Title: sucC Succinate--CoA ligase [ADP-forming] subunit beta in Akkermansia muciniphila

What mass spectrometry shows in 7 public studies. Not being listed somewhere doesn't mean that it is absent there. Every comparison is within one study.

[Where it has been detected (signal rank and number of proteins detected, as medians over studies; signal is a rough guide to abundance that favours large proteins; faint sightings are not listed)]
cultured cells: #63 of 1300 (5 studies, 31 to 160)
feces (Mus musculus with Bacteroides caecimuris with Akkermansia muciniphila): #1000 of 3900 (1 study)

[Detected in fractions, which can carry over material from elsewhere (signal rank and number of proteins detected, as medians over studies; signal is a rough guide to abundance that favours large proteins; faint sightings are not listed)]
cultured cells, extracellular vesicles: #22 of 1200 (1 study)
cultured cells, EV-free supernatant: #41 of 1000 (1 study)

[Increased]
added Akkermansia muciniphila vs Bacteroides caecimuris alone, in control mice — feces of gnotobiotic mice colonized with Bacteroides caecimuris — quantified only in wild type, +Akkermansia (n=6)
added Akkermansia muciniphila vs Bacteroides caecimuris alone, in Hsp60-deleted mice — feces of gnotobiotic mice colonized with Bacteroides caecimuris — 20x (n=6)